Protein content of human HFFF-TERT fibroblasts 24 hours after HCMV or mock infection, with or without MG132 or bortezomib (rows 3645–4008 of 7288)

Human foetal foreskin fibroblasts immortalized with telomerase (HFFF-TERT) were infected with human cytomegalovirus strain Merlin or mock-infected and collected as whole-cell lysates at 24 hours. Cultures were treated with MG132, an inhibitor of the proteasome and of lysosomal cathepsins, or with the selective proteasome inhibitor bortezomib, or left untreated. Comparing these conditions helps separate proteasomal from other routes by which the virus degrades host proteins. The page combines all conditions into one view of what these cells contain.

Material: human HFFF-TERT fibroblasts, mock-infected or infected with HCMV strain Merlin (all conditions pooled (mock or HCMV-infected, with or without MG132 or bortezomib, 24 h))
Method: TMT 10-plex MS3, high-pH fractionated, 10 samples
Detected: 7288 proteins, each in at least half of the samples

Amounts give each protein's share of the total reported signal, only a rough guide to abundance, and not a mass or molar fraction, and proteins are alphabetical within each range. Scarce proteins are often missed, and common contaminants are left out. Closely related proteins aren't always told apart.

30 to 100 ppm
AAMP
ABHD2
ABL1
ABT1
ACADSB
ACBD5
ACBD6
ACOX3
ACSL1
AGPAT5
AK4
ANAPC4
ANKS1A
APAF1
APIP
ARB2A
ARF6
ARHGEF6
ARMC6
ASB6
ASPSCR1
ASS1
ASXL2
ATF6
ATG5
ATL2
ATP6AP2
ATP6V1G1
BACH1
BAD
BCCIP
BCKDHA
BDH2
BGN
BRAF
BRD8
BYSL
C17orf75
C5orf22
CABIN1
CAND2
CARS2
CCDC174
CCDC51
CCDC91
CD276
CDC16
CELF2
CEP170B
CEP290
CEP97
CFAP298
CHD9
CHID1
CHP1
CIAO1
CISD1
CIZ1
CKAP2
CNPY4
COA7
COG8
COL18A1
COMMD3
COMMD6
CPNE2
CSNK1A1
CST3
CTPS2
CTSZ
CTU2
CWF19L2
CYLD
CYP20A1
DAAM2
DDRGK1
DDX19A
DDX3Y
DDX49
DENND4A
DES
DGCR8
DHCR7
DLGAP5
DNAJC16
DNAJC17
DNTTIP1
DSP
DYNC2H1
DYRK1A
DYSF
ECD
EGLN1
EIF4E2
EIF4EBP1
EIF6
EML3
ENOPH1
EPN2
ERCC3
ERCC4
ERCC5
ERGIC1
ERLEC1
EXOSC3
EXOSC9
FADS1
FAM120B
FAT4
FBXL18
FBXO38
FECH
FGD1
FHOD1
FIS1
FKBP11
FKBP1A
FLYWCH2
GBP2
GCDH
GGPS1
GK
GLCE
GLTP
GNPAT
GNPNAT1
GOLM2
GON4L
GPCPD1
GTF2E2
GTF3C3
GTPBP10
GUF1
HABP4
HACD2
HCFC2
HELI from Human cytomegalovirus
HK3
HLCS
HMGCR
HNRNPH2
HSCB
HSPBP1
IFT27
IFT80
INPP1
INPP4A
ISOC1
ITCH
ITGBL1
JAG1
KCNMA1
KDM3A
KDM4A
KDM6A
KHDC4
LCLAT1
LIG1
LIMK2
LIN54
LIN7C
LRP1B
LRRC41
LRRC42
LRRC57
LRWD1
LSM1
LSM6
LZTFL1
MAB21L1
MACROD1
MALT1
MAP2K4
MAPK7
MARCHF7
MCP from Human cytomegalovirus
MDP1
METTL13
MGST1
MIER1
MIOS
MMP2
MOCS2
MPDU1
MPZL1
MRPL13
MRPL17
MRPL3
MRPS27
MRPS5
MTIF2
MTIF3
MTMR10
MTMR2
MTMR6
MTMR9
MVB12A
MXRA7
MYCBP
N4BP1
NARS2
NDUFA12
NDUFA4
NDUFB10
NDUFC2
NEGR1
NFE2L2
NFIC
NFYC
NHLRC3
NHSL3
NKIRAS1
NMT2
NOL7
NOL9
NRAS
OBSL1
OSBPL11
OSER1
OTUD6B
OTUD7B
OXA1L
PAFAH1B3
PAK1
PAK4
PCDHGC3
PCYT1B
PELP1
PFDN1
PHRF1
PIK3R1
PIN1
PLA2G4A
PLCD1
PLD3
POFUT2
POLR2C
PPIC
PPIL1
PPP2R5E
PPP4R2
PPP6R1
PRCC
PRIM1
PRIM2
PRPF39
PRSS23
PSMG1
PSMG3
PTBP2
PTEN
PTPRG
PTPRS
PTTG1IP
PUS1
QTRT1
RAB12
RAB32
RAB3IL1
RAI1
RALBP1
RALGAPA1
RAPGEF1
RAPGEF6
RASSF8
RBCK1
RBM34
RCOR1
RFC5
RHOJ
RHOT1
RING1
RIOK1
RMDN3
RNF113A
RNF123
RPE
RPF1
RPP30
RPS27A
SAMD4A
SBF1
SCAMP4
SDF2
SENP3
SHFL
SLC12A4
SLC16A3
SLX9
SMAD4
SMARCD3
SMC5
SP3
SPC25
SPDL1
SPRYD7
SPTY2D1
SREBF2
STAMBP
STK4
STRIP1
STXBP5
SUPT4H1
SYTL4
TAB1
TANK
TAX1BP3
TBC1D4
TBCEL
TBK1
TCEAL9
TCF25
TERF2
TEX264
TFE3
THOC7
TMA16
TOMM22
TPBG
TRAPPC13
TRIM2
TRIM24
TRIR
TRMT2A
TRMT61A
TRS1 from Human cytomegalovirus
TSC22D4
TTC39C
TTPAL
TUBG2
TXNIP
UBAP1
UBN1
UBXN6
UBXN7
UEVLD
UFM1
UIMC1
UL119/UL118 from Human cytomegalovirus
UL29 from Human cytomegalovirus
USE1
UTP15
UTP3
UXS1
VAMP3
VPS52
WAC
WDR19
WDR26
WDR37
WHAMM
YEATS2
ZBTB33
ZC3HAV1L
ZFAND5
ZFYVE19
ZMYM2
ZMYND8
ZNF512
ZNF516
ZNF521
ZNF609
ZNF629
ZNF787